**rplX – Large ribosomal subunit protein uL24, Zymomonas mobilis [Q5NQ54]**

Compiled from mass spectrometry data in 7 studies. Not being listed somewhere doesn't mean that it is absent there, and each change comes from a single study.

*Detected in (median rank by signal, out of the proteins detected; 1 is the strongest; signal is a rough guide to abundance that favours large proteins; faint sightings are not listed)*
* cultured cells; rank 70 of 1500 (7 studies, 42 to 96)

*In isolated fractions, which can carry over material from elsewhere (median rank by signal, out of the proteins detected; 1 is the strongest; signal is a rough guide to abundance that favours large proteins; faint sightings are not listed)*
* cultured cells, culture medium; rank 110 of 1200 (1 study)

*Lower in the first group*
* cellobiose-adapted growth vs glucose growth [cell pellets of Zymomonas mobilis ZM4 expressing Caulobacter crescentus glycosyl hydrolase GH3]: 1.9-fold (n=3)
* cellobiose-adapted growth vs glucose growth [extracellular fraction (culture supernatant) of Zymomonas mobilis ZM4 expressing Caulobacter crescentus glycosyl hydrolase GH3]: 1.9-fold (n=3)
* 0.8 M ethanol vs untreated minimal medium [Zymomonas mobilis ZM4 cultures grown anaerobically]: 1.6-fold (n=3)